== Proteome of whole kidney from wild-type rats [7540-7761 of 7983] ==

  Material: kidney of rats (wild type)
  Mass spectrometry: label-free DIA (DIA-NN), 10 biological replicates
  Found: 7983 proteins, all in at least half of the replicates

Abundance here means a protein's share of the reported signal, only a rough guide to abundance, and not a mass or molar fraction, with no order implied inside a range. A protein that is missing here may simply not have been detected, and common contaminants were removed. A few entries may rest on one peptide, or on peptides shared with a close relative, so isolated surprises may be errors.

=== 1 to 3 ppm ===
{"Gene name": "A0A0G2JV42", "Accession": "A0A0G2JV42", "Protein name": ""}
{"Gene name": "AABR07065782.1", "Accession": "F1LWD0", "Protein name": "Ig-like domain-containing protein"}
{"Gene name": "Abhd3", "Accession": "D4A3D4", "Protein name": "Phospholipase ABHD3"}
{"Gene name": "Acd", "Accession": "Q4FZR5", "Protein name": "Adrenocortical dysplasia protein homolog"}
{"Gene name": "Ahi1", "Accession": "Q6DTM3", "Protein name": "Jouberin"}
{"Gene name": "Ahr", "Accession": "P41738", "Protein name": "Aryl hydrocarbon receptor"}
{"Gene name": "Akap6", "Accession": "Q9WVC7", "Protein name": "A-kinase anchor protein 6"}
{"Gene name": "Alg10b", "Accession": "O88788", "Protein name": "Dol-P-Glc:Glc(2)Man(9)GlcNAc(2)-PP-Dol alpha-1,2-glucosyltransferase"}
{"Gene name": "Alg14", "Accession": "Q6AY85", "Protein name": "UDP-N-acetylglucosamine transferase subunit ALG14"}
{"Gene name": "Alkbh3", "Accession": "Q5XIC8", "Protein name": "Alpha-ketoglutarate-dependent dioxygenase alkB homolog 3"}
{"Gene name": "Arap3", "Accession": "A0A0G2JUX2", "Protein name": "ArfGAP with RhoGAP domain, ankyrin repeat and PH domain 3"}
{"Gene name": "Atg4a", "Accession": "M0R9G9", "Protein name": "Cysteine protease"}
{"Gene name": "Bap1", "Accession": "D3ZHS6", "Protein name": "Ubiquitin carboxyl-terminal hydrolase BAP1"}
{"Gene name": "Bend5", "Accession": "D3ZQP2", "Protein name": "BEN domain-containing protein 5"}
{"Gene name": "Brpf1", "Accession": "D4A411", "Protein name": "Bromodomain and PHD finger containing, 1"}
{"Gene name": "Btbd9", "Accession": "Q5PQR3", "Protein name": "BTB/POZ domain-containing protein 9"}
{"Gene name": "C5h1orf232", "Accession": "A0A0G2K128", "Protein name": "Similar to human chromosome 1 open reading frame 230"}
{"Gene name": "Cacul1", "Accession": "Q5XI53", "Protein name": "CDK2-associated and cullin domain-containing protein 1"}
{"Gene name": "Ccdc117", "Accession": "Q5M9G5", "Protein name": "Coiled-coil domain-containing protein 117"}
{"Gene name": "Ccnt2", "Accession": "A9CMA7", "Protein name": "Cyclin T2"}
{"Gene name": "Cd302", "Accession": "Q5FVR3", "Protein name": "CD302 antigen"}
{"Gene name": "Cdan1", "Accession": "D4A1U4", "Protein name": "Codanin 1"}
{"Gene name": "Cdk10", "Accession": "Q4KM47", "Protein name": "Cyclin-dependent kinase 10"}
{"Gene name": "Cdk13", "Accession": "F1M1X9", "Protein name": "Cyclin-dependent kinase 13"}
{"Gene name": "Cfap300", "Accession": "Q68FQ4", "Protein name": "Cilia- and flagella-associated protein 300"}
{"Gene name": "Chn2", "Accession": "Q03070", "Protein name": "Beta-chimaerin"}
{"Gene name": "Chst14", "Accession": "B2GV63", "Protein name": "Carbohydrate sulfotransferase"}
{"Gene name": "Cir1", "Accession": "Q5U2T8", "Protein name": "Corepressor interacting with RBPJ 1"}
{"Gene name": "Cplx1/Cplx2", "Accession": "P63041", "Protein name": "Complexin-1"}
{"Gene name": "Crlf2", "Accession": "Q8R4S8", "Protein name": "Cytokine receptor-like factor 2"}
{"Gene name": "Cwf19l2", "Accession": "A0A0G2K305", "Protein name": "CWF19-like protein 2"}
{"Gene name": "Cyct", "Accession": "P10715", "Protein name": "Cytochrome c, testis-specific"}
{"Gene name": "D3ZU53", "Accession": "D3ZU53", "Protein name": ""}
{"Gene name": "Dda1", "Accession": "D4AED2", "Protein name": "DET1- and DDB1-associated protein 1"}
{"Gene name": "Dhx40", "Accession": "Q5XI69", "Protein name": "Probable ATP-dependent RNA helicase DHX40"}
{"Gene name": "Dhx8", "Accession": "A0A0G2K283", "Protein name": "ATP-dependent RNA helicase DHX8"}
{"Gene name": "Dmp1", "Accession": "P98193", "Protein name": "Dentin matrix acidic phosphoprotein 1"}
{"Gene name": "Dnal1", "Accession": "A0A096MJZ0", "Protein name": "Dynein axonemal light chain 1"}
{"Gene name": "Dok1", "Accession": "Q4QQV2", "Protein name": "Docking protein 1"}
{"Gene name": "Dqx1", "Accession": "D4A474", "Protein name": "DEAQ box RNA-dependent ATPase 1"}
{"Gene name": "Dus1l", "Accession": "Q8K582", "Protein name": "tRNA-dihydrouridine(16/17) synthase [NAD(P)(+)]-like"}
{"Gene name": "Ehbp1l1", "Accession": "A0A0G2K6R8", "Protein name": "EH domain binding protein 1-like 1"}
{"Gene name": "Eln", "Accession": "Q99372", "Protein name": "Elastin"}
{"Gene name": "Erbb4", "Accession": "Q62956", "Protein name": "Receptor tyrosine-protein kinase erbB-4"}
{"Gene name": "Erg", "Accession": "A0A0G2JWE9", "Protein name": "ETS transcription factor ERG"}
{"Gene name": "Ezh1", "Accession": "F1LZH3", "Protein name": "[histone H3]-lysine(27) N-trimethyltransferase"}
{"Gene name": "Fam171a2", "Accession": "D3ZT47", "Protein name": "Family with sequence similarity 171, member A2"}
{"Gene name": "Fam219a", "Accession": "D4AAI7", "Protein name": "Family with sequence similarity 219, member A"}
{"Gene name": "Fgd6", "Accession": "A0A0G2K7L6", "Protein name": "FYVE, RhoGEF and PH domain containing 6"}
{"Gene name": "Filip1l", "Accession": "D4A900", "Protein name": "Filamin A interacting protein 1-like"}
{"Gene name": "Flt1", "Accession": "P53767", "Protein name": "Vascular endothelial growth factor receptor 1"}
{"Gene name": "Foxo1", "Accession": "G3V7R4", "Protein name": "Forkhead box protein O1"}
{"Gene name": "Fyn", "Accession": "Q62844", "Protein name": "Tyrosine-protein kinase Fyn"}
{"Gene name": "Galnt10", "Accession": "Q925R7", "Protein name": "Polypeptide N-acetylgalactosaminyltransferase 10"}
{"Gene name": "Gfra2", "Accession": "O35977", "Protein name": "GDNF family receptor alpha-2"}
{"Gene name": "Glcci1", "Accession": "B2RYK0", "Protein name": "RCG28190, isoform CRA_a"}
{"Gene name": "Glce", "Accession": "D3ZIK0", "Protein name": "heparosan-N-sulfate-glucuronate 5-epimerase"}
{"Gene name": "Glt8d1", "Accession": "Q6AYF6", "Protein name": "Glycosyltransferase 8 domain-containing protein 1"}
{"Gene name": "Golga4", "Accession": "A0A0G2JUE4", "Protein name": ""}
{"Gene name": "Gps2", "Accession": "Q5XII2", "Protein name": "G protein pathway suppressor 2"}
{"Gene name": "Grk5", "Accession": "Q62833", "Protein name": "G protein-coupled receptor kinase 5"}
{"Gene name": "Gtf2h2", "Accession": "A0JN27", "Protein name": "General transcription factor IIH subunit 2"}
{"Gene name": "Gxylt1", "Accession": "Q6GX83", "Protein name": "Glucoside xylosyltransferase 1"}
{"Gene name": "Igkvl15", "Accession": "D3ZYE2", "Protein name": "Immunoglobulin kappa variable like 15"}
{"Gene name": "Il4r", "Accession": "Q63257", "Protein name": "Interleukin-4 receptor subunit alpha"}
{"Gene name": "Ino80c", "Accession": "Q5BJY3", "Protein name": "INO80 complex subunit C"}
{"Gene name": "Itga7", "Accession": "D4A051", "Protein name": ""}
{"Gene name": "Itgb4", "Accession": "Q64632", "Protein name": "Integrin beta-4"}
{"Gene name": "Kansl2", "Accession": "Q6AY70", "Protein name": "KAT8 regulatory NSL complex subunit 2"}
{"Gene name": "Kansl3", "Accession": "Q3KR73", "Protein name": "KAT8 regulatory NSL complex subunit 3"}
{"Gene name": "Kat5", "Accession": "Q99MK2", "Protein name": "Histone acetyltransferase KAT5"}
{"Gene name": "Kcnk5", "Accession": "M0R8B9", "Protein name": ""}
{"Gene name": "Kdm1b", "Accession": "D3ZP89", "Protein name": "[histone-H3]-N(6),N(6)-dimethyl-L-lysine(4) FAD-dependent demethylase"}
{"Gene name": "Kdr", "Accession": "O08775", "Protein name": "Vascular endothelial growth factor receptor 2"}
{"Gene name": "Larp1b", "Accession": "Q66HE8", "Protein name": ""}
{"Gene name": "Lca5", "Accession": "Q5U2Y9", "Protein name": "Lebercilin"}
{"Gene name": "Ldhc", "Accession": "P19629", "Protein name": "L-lactate dehydrogenase C chain"}
{"Gene name": "Lin54", "Accession": "Q641Z1", "Protein name": "Protein lin-54 homolog"}
{"Gene name": "Loxl4", "Accession": "D4A9V5", "Protein name": "Lysyl oxidase homolog 4"}
{"Gene name": "Lpar1", "Accession": "P61794", "Protein name": "Lysophosphatidic acid receptor 1"}
{"Gene name": "Lpcat1", "Accession": "Q1HAQ0", "Protein name": "Lysophosphatidylcholine acyltransferase 1"}
{"Gene name": "Lpcat4", "Accession": "D3ZR52", "Protein name": "Lysophosphatidylcholine acyltransferase 4"}
{"Gene name": "Lztr1", "Accession": "B5DFI4", "Protein name": ""}
{"Gene name": "Map6", "Accession": "Q63560", "Protein name": "Microtubule-associated protein 6"}
{"Gene name": "Mapk7", "Accession": "P0C865", "Protein name": "Mitogen-activated protein kinase 7"}
{"Gene name": "Mcm4", "Accession": "G3V681", "Protein name": "DNA replication licensing factor MCM4"}
{"Gene name": "Mdk", "Accession": "Q9R1S9", "Protein name": "Midkine"}
{"Gene name": "Med14", "Accession": "D4A020", "Protein name": "Mediator of RNA polymerase II transcription subunit 14"}
{"Gene name": "Med27", "Accession": "B2RZ56", "Protein name": "Mediator of RNA polymerase II transcription subunit 27"}
{"Gene name": "Med6", "Accession": "B0BNE1", "Protein name": ""}
{"Gene name": "Mrtfa", "Accession": "A0A0G2JXC5", "Protein name": "Myocardin related transcription factor A"}
{"Gene name": "Msh3", "Accession": "F1LQM8", "Protein name": ""}
{"Gene name": "Mtss2", "Accession": "D4A3S6", "Protein name": "MTSS I-BAR domain containing 2"}
{"Gene name": "Nfatc2", "Accession": "D4A0I8", "Protein name": "Nuclear factor of activated T-cells 2"}
{"Gene name": "Nhej1", "Accession": "Q6AYI4", "Protein name": "Non-homologous end-joining factor 1"}
{"Gene name": "Nlrp1a", "Accession": "D9I2F9", "Protein name": "NACHT, LRR and PYD domains-containing protein 1a allele 1"}
{"Gene name": "Noc3l", "Accession": "D4AB23", "Protein name": "Nucleolar complex protein 3 homolog"}
{"Gene name": "Nrip2", "Accession": "D3ZPL0", "Protein name": ""}
{"Gene name": "Oasl", "Accession": "G3V645", "Protein name": "2'-5'-oligoadenylate synthase-like protein 1"}
{"Gene name": "Ophn1", "Accession": "P0CAX5", "Protein name": "Oligophrenin-1"}
{"Gene name": "Otud5", "Accession": "Q2YDU3", "Protein name": "OTU domain-containing protein 5"}
{"Gene name": "Pde3b", "Accession": "Q63085", "Protein name": "cGMP-inhibited 3',5'-cyclic phosphodiesterase 3B"}
{"Gene name": "Per1", "Accession": "Q8CHI5", "Protein name": "Period circadian protein homolog 1"}
{"Gene name": "Pik3r2", "Accession": "Q63788", "Protein name": "Phosphatidylinositol 3-kinase regulatory subunit beta"}
{"Gene name": "Plcl2", "Accession": "F1M324", "Protein name": "Phosphoinositide phospholipase C"}
{"Gene name": "Pld2", "Accession": "P70498", "Protein name": "Phospholipase D2"}
{"Gene name": "Proz", "Accession": "G3V8K8", "Protein name": "Vitamin K-dependent protein Z"}
{"Gene name": "Prpf40b", "Accession": "F1LTJ8", "Protein name": "Pre-mRNA-processing factor 40 homolog B"}
{"Gene name": "Ranbp6", "Accession": "D4A634", "Protein name": "Ran-binding protein 6"}
{"Gene name": "Rbis", "Accession": "D3ZXR6", "Protein name": "Ribosomal biogenesis factor"}
{"Gene name": "Rftn2", "Accession": "D3ZII1", "Protein name": "Raftlin family member 2"}
{"Gene name": "Rfx5", "Accession": "D3ZHD7", "Protein name": "Regulatory factor X5"}
{"Gene name": "RGD1560212", "Accession": "A0JPQ5", "Protein name": ""}
{"Gene name": "Rhbdf2", "Accession": "F1LWZ3", "Protein name": "Inactive rhomboid protein"}
{"Gene name": "Riox1", "Accession": "D3ZU57", "Protein name": "Ribosomal oxygenase 1"}
{"Gene name": "Rrp1", "Accession": "Q5M9F3", "Protein name": "Ribosomal RNA processing 1"}
{"Gene name": "Rrp1b", "Accession": "D3ZY39", "Protein name": "Ribosomal RNA processing 1B"}
{"Gene name": "Samd9", "Accession": "A0A0G2JVW6", "Protein name": "Sterile alpha motif domain containing 9"}
{"Gene name": "Sesn1", "Accession": "A0A0G2K4P1", "Protein name": "Sestrin 1"}
{"Gene name": "Setd6", "Accession": "D3ZSK5", "Protein name": "N-lysine methyltransferase SETD6"}
{"Gene name": "Sgms1", "Accession": "Q7TSX5", "Protein name": "Phosphatidylcholine:ceramide cholinephosphotransferase 1"}
{"Gene name": "Sh3bp5l", "Accession": "B2GUX8", "Protein name": ""}
{"Gene name": "Sin3b", "Accession": "B0BNJ0", "Protein name": ""}
{"Gene name": "Sipa1l2", "Accession": "Q5JCS6", "Protein name": "Signal-induced proliferation-associated 1-like protein 2"}
{"Gene name": "Slc26a2", "Accession": "O70531", "Protein name": "Sulfate transporter"}
{"Gene name": "Slc39a14", "Accession": "D3ZZM0", "Protein name": "Metal cation symporter ZIP14"}
{"Gene name": "Smad1", "Accession": "P97588", "Protein name": "Mothers against decapentaplegic homolog 1"}
{"Gene name": "Smarcd3", "Accession": "Q5U3Y2", "Protein name": "SWI/SNF related, matrix associated, actin dependent regulator of chromatin, subfamily d, member 3"}
{"Gene name": "Snx14", "Accession": "D3ZLX0", "Protein name": "Sorting nexin-14"}
{"Gene name": "Snx25", "Accession": "F1M998", "Protein name": "Sorting nexin 25"}
{"Gene name": "Ssh2", "Accession": "F1M4Q5", "Protein name": "protein-serine/threonine phosphatase"}
{"Gene name": "Swsap1", "Accession": "D3ZWS8", "Protein name": ""}
{"Gene name": "Syt17", "Accession": "Q62807", "Protein name": "Synaptotagmin-17"}
{"Gene name": "Tbc1d7", "Accession": "D4AAY4", "Protein name": "TBC1 domain family member 7"}
{"Gene name": "Ten1", "Accession": "A0A0G2K213", "Protein name": "TEN1 subunit of CST complex"}
{"Gene name": "Tfpt", "Accession": "Q9JMG6", "Protein name": "TCF3 fusion partner homolog"}
{"Gene name": "Tmem129", "Accession": "B1WBR6", "Protein name": "Tmem129 protein"}
{"Gene name": "Tmem141", "Accession": "D3ZK53", "Protein name": "Transmembrane protein 141"}
{"Gene name": "Tmem260", "Accession": "F1M7C0", "Protein name": "Transmembrane protein 260"}
{"Gene name": "Tnik", "Accession": "A0A0G2K490", "Protein name": "non-specific serine/threonine protein kinase"}
{"Gene name": "Trim27", "Accession": "B5DFI5", "Protein name": "RING-type E3 ubiquitin transferase"}
{"Gene name": "Trnau1ap", "Accession": "Q9QZI7", "Protein name": "tRNA selenocysteine 1-associated protein 1"}
{"Gene name": "Trpm4", "Accession": "Q9ESQ5", "Protein name": "Transient receptor potential cation channel subfamily M member 4"}
{"Gene name": "Tti1", "Accession": "D3Z854", "Protein name": "TELO2-interacting protein 1 homolog"}
{"Gene name": "Txnrd2", "Accession": "Q9Z0J5", "Protein name": "Thioredoxin reductase 2, mitochondrial"}
{"Gene name": "Uqcc4", "Accession": "D4ACY1", "Protein name": "Ubiquinol-cytochrome c reductase complex assembly factor 4"}
{"Gene name": "Usf2", "Accession": "Q63665", "Protein name": "Upstream stimulatory factor 2"}
{"Gene name": "Usp2", "Accession": "Q5U349", "Protein name": "Ubiquitin carboxyl-terminal hydrolase 2"}
{"Gene name": "Usp34", "Accession": "A0A0G2JTF5", "Protein name": "ubiquitinyl hydrolase 1"}
{"Gene name": "Usp7", "Accession": "Q4VSI4", "Protein name": "Ubiquitin carboxyl-terminal hydrolase 7"}
{"Gene name": "Vgll4", "Accession": "Q5BJP0", "Protein name": ""}
{"Gene name": "Wasf1", "Accession": "Q5BJU7", "Protein name": "Actin-binding protein WASF1"}
{"Gene name": "Wfdc3", "Accession": "D4A5P8", "Protein name": "WAP four-disulfide core domain 3"}
{"Gene name": "Wiz", "Accession": "D3ZQQ2", "Protein name": "WIZ zinc finger"}
{"Gene name": "Wnt9b", "Accession": "D3ZFS0", "Protein name": "Protein Wnt"}
{"Gene name": "Wsb2", "Accession": "Q66HE3", "Protein name": "WD repeat and SOCS box-containing protein 2"}
{"Gene name": "Xylt2", "Accession": "Q3KRD6", "Protein name": ""}
{"Gene name": "Zfp318", "Accession": "F1M0H0", "Protein name": "Zinc finger protein 318"}
{"Gene name": "Zfp444", "Accession": "D3ZV88", "Protein name": "Zinc finger protein 444"}
{"Gene name": "Zfp697", "Accession": "D4AA20", "Protein name": "Zinc finger protein 697"}
{"Gene name": "Zfyve27", "Accession": "Q6P7B7", "Protein name": "Protrudin"}

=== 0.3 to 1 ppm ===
{"Gene": "A0A0G2JY98", "Protein id": "A0A0G2JY98", "Protein name": ""}
{"Gene": "A0JPQ7", "Protein id": "A0JPQ7", "Protein name": "Uncharacterized protein C19orf47 homolog"}
{"Gene": "AABR07037995.1", "Protein id": "F1M1C9", "Protein name": "Phosphorylase b kinase regulatory subunit"}
{"Gene": "ABRAXAS1", "Protein id": "Q5I0F1", "Protein name": "BRCA1-A complex subunit Abraxas 1"}
{"Gene": "Actr6", "Protein id": "B2RYQ1", "Protein name": "Actin-related protein 6"}
{"Gene": "Amotl2", "Protein id": "G3V735", "Protein name": "Angiomotin-like protein 2"}
{"Gene": "Arid4a", "Protein id": "A0A0G2K094", "Protein name": "AT-rich interactive domain-containing protein 4A"}
{"Gene": "Asnsd1", "Protein id": "D3ZWR3", "Protein name": "Asparagine synthetase domain-containing protein 1"}
{"Gene": "Atp1b2", "Protein id": "P13638", "Protein name": "Sodium/potassium-transporting ATPase subunit beta-2"}
{"Gene": "Bcar3", "Protein id": "D3ZAZ5", "Protein name": "Breast cancer anti-estrogen resistance protein 3 homolog"}
{"Gene": "Cacnb3", "Protein id": "P54287", "Protein name": "Voltage-dependent L-type calcium channel subunit beta-3"}
{"Gene": "Chst2", "Protein id": "M0R868", "Protein name": "Sulfotransferase"}
{"Gene": "Clk4", "Protein id": "Q6AYK7", "Protein name": "dual-specificity kinase"}
{"Gene": "Cnot4", "Protein id": "Q498M7", "Protein name": "CCR4-NOT transcription complex subunit 4"}
{"Gene": "Cxcl16", "Protein id": "Q6AXU5", "Protein name": "C-X-C motif chemokine 16"}
{"Gene": "Ddx55", "Protein id": "D3ZX56", "Protein name": "ATP-dependent RNA helicase"}
{"Gene": "Degs2", "Protein id": "Q564G3", "Protein name": "Sphingolipid delta(4)-desaturase/C4-monooxygenase DES2"}
{"Gene": "Dmwd", "Protein id": "F1M3D2", "Protein name": "DM1 locus, WD repeat containing"}
{"Gene": "Dnaaf2", "Protein id": "Q5FVL7", "Protein name": "Protein kintoun"}
{"Gene": "Eapp", "Protein id": "B5DF09", "Protein name": "E2F-associated phosphoprotein"}
{"Gene": "Entr1", "Protein id": "F1LMK3", "Protein name": "Endosome-associated-trafficking regulator 1"}
{"Gene": "Epb42", "Protein id": "B5DF57", "Protein name": ""}
{"Gene": "Epx", "Protein id": "D3ZSY4", "Protein name": "Eosinophil peroxidase"}
{"Gene": "Ercc5", "Protein id": "A0A096MKI6", "Protein name": ""}
{"Gene": "Fnip2", "Protein id": "A0A0G2JUW9", "Protein name": "Folliculin interacting protein 2"}
{"Gene": "Gse1", "Protein id": "F1M4A7", "Protein name": "Gse1 coiled-coil protein"}
{"Gene": "Gtf2h1", "Protein id": "A0A0G2JWQ0", "Protein name": "General transcription factor IIH subunit 1"}
{"Gene": "Heatr6", "Protein id": "A1EC95", "Protein name": "HEAT repeat-containing protein 6"}
{"Gene": "Hipk3", "Protein id": "O88850", "Protein name": "Homeodomain-interacting protein kinase 3"}
{"Gene": "Ifih1", "Protein id": "G3V6W5", "Protein name": "Interferon-induced helicase C domain-containing protein 1"}
{"Gene": "Igf2bp2", "Protein id": "D3ZWZ6", "Protein name": "Insulin-like growth factor 2 mRNA-binding protein 2"}
{"Gene": "Kctd10", "Protein id": "Q7TPL3", "Protein name": "BTB/POZ domain-containing adapter for CUL3-mediated RhoA degradation protein 3"}
{"Gene": "Large2", "Protein id": "Q6P7A1", "Protein name": "Xylosyl- and glucuronyltransferase LARGE2"}
{"Gene": "Llph", "Protein id": "B0BN98", "Protein name": "Protein LLP homolog"}
{"Gene": "Lpal2", "Protein id": "D3ZVB6", "Protein name": "Lipoprotein(a) like 2, pseudogene"}
{"Gene": "Malt1", "Protein id": "D4A980", "Protein name": "Paracaspase"}
{"Gene": "Map1a", "Protein id": "P34926", "Protein name": "Microtubule-associated protein 1A"}
{"Gene": "Nfatc2ip", "Protein id": "Q6AYG7", "Protein name": "NFATC2-interacting protein"}
{"Gene": "Orc3", "Protein id": "Q4R180", "Protein name": "Origin recognition complex subunit 3"}
{"Gene": "Pkia", "Protein id": "P63249", "Protein name": "cAMP-dependent protein kinase inhibitor alpha"}
{"Gene": "Plpp6", "Protein id": "Q66H88", "Protein name": "Polyisoprenoid diphosphate/phosphate phosphohydrolase PLPP6"}
{"Gene": "Ppp1r13l", "Protein id": "F1LW07", "Protein name": "Protein phosphatase 1, regulatory subunit 13 like"}
{"Gene": "Ptprb", "Protein id": "A0A0G2K2W0", "Protein name": "protein-tyrosine-phosphatase"}
{"Gene": "Ralgps2", "Protein id": "A0A0G2JTI5", "Protein name": "Ral GEF with PH domain and SH3 binding motif 2"}
{"Gene": "Rasl12", "Protein id": "D3ZLK2", "Protein name": "small monomeric GTPase"}
{"Gene": "Rcbtb1", "Protein id": "A0A0G2JU79", "Protein name": "RCC1 and BTB domain containing protein 1"}
{"Gene": "Repin1", "Protein id": "Q68H95", "Protein name": "DNA-binding protein REPIN1"}
{"Gene": "Rnf149", "Protein id": "D3ZI66", "Protein name": "Ring finger protein 149"}
{"Gene": "Serpinb5", "Protein id": "P70564", "Protein name": "Serpin B5"}
{"Gene": "Slc4a10", "Protein id": "Q80ZA5", "Protein name": "Sodium-driven chloride bicarbonate exchanger"}
{"Gene": "Slc7a6", "Protein id": "D3ZMM8", "Protein name": "Y+L amino acid transporter 2"}
{"Gene": "Smg9", "Protein id": "Q5PQS6", "Protein name": "Nonsense-mediated mRNA decay factor SMG9"}
{"Gene": "Smurf2", "Protein id": "F1M3F2", "Protein name": "HECT-type E3 ubiquitin transferase"}
{"Gene": "Tbpl1", "Protein id": "D4A898", "Protein name": "TATA box-binding protein-like 1"}
{"Gene": "Tmem47", "Protein id": "D3ZBB3", "Protein name": "Transmembrane protein 47"}
{"Gene": "Trmt10a", "Protein id": "Q4KLI2", "Protein name": "tRNA methyltransferase 10 homolog A"}
{"Gene": "Ttc8", "Protein id": "B1WBT5", "Protein name": "Tetratricopeptide repeat protein 8"}
{"Gene": "Unc93b1", "Protein id": "A0A0G2JW71", "Protein name": "Protein unc-93 homolog B1"}
{"Gene": "Usp22", "Protein id": "D3ZTX7", "Protein name": "Ubiquitin carboxyl-terminal hydrolase"}
{"Gene": "Znf513", "Protein id": "Q5FWU5", "Protein name": "Zinc finger protein 513"}
{"Gene": "Znrf1", "Protein id": "D3ZIQ9", "Protein name": "E3 ubiquitin-protein ligase ZNRF1"}